**Chlorocebus sabaeus OSBPL8 – Oxysterol-binding protein**

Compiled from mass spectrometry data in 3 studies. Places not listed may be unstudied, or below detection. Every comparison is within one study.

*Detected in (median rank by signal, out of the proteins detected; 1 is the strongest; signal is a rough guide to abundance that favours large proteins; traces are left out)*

* COS-7 cells	rank 2400 of 7900 (1 study)
* Vero E6 cells (Chlorocebus sabaeus with Severe acute respiratory syndrome coronavirus 2)	rank 2900 of 5300 (2 studies, 1900 to 3900)
* Vero E6 cells	rank 3700 of 6100 (1 study)